# Plasma metabolites by reversed-phase negative-ion LC-MS in Thai adults with melioidosis versus culture-negative suspected infection

Adults admitted to a hospital in northeastern Thailand with suspected community-acquired infection gave plasma within 24 hours of admission. Patients with melioidosis, an infection with the Gram-negative soil bacterium Burkholderia pseudomallei that often causes fatal sepsis in Southeast Asia, are compared with patients whose suspected infection gave no positive culture. Metabolites were profiled on a commercial untargeted LC-MS platform, in this case the reversed-phase negative-ion run, which covers bile acids, steroid sulfates, fatty acids and many diet-derived compounds.

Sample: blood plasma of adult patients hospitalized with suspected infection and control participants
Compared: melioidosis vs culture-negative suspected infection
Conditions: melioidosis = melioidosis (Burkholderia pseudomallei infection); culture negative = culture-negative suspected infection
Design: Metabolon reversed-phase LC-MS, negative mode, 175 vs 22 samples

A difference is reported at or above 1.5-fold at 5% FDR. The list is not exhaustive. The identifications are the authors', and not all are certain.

Of 362 compounds tested, 16 were higher and 9 lower in “melioidosis” than in “culture negative”.

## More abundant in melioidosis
Taurochenodeoxycholic acid 3-sulfate | 3.7-fold
Taurodeoxycholic acid 3-sulfate | 3.2-fold
Glycochenodeoxycholic acid 3-sulfate | 2.9-fold
5alpha-Androstane-3alpha,17beta-diol monosulfate | 2.9-fold
Glycocholenic acid sulfate (tentative) | 2.7-fold
Glycoursodeoxycholic acid sulfate | 2.4-fold
Phenylpyruvic acid | 2-fold
Taurocholenate sulfate (tentative) | 1.9-fold
Androsterone sulfate | 1.8-fold
3-Hydroxyisovaleric acid | 1.7-fold
Linoleoyl ethanolamide | 1.7-fold
Pregnenediol disulfate (tentative) | 1.7-fold
Androstenediol monosulfate | 1.7-fold
2-Hydroxynervonic acid (tentative) | 1.6-fold
Pregnenetriol disulfate (tentative) | 1.6-fold
6-Oxopiperidine-2-carboxylic acid | 1.6-fold

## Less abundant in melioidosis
4-Allylphenol sulfate | 4.1-fold
1,5-Anhydroglucitol | 3.8-fold
4-Allylcatechol sulfate | 3.6-fold
N-Acetylalliin | 2.5-fold
9-Hydroxystearic acid | 2.3-fold
N-delta-Acetylornithine | 2.2-fold
N-Acetyl-2-aminooctanoic acid (tentative) | 2-fold
Vanilloylglycine | 1.9-fold
S-Methylcysteine | 1.5-fold

Sulfated glycine- and taurine-conjugated bile acids and several sulfated androgens and pregnane steroids are higher with melioidosis, which fits cholestasis or liver involvement during severe infection. 1,5-anhydroglucitol is lower; it falls with sustained hyperglycaemia, and diabetes is a major risk factor for melioidosis, so part of the difference may reflect comorbidity rather than the infection itself. Lower diet-derived compounds such as the garlic metabolite N-acetylalliin and 4-allylphenol sulfate may reflect reduced food intake or different diets.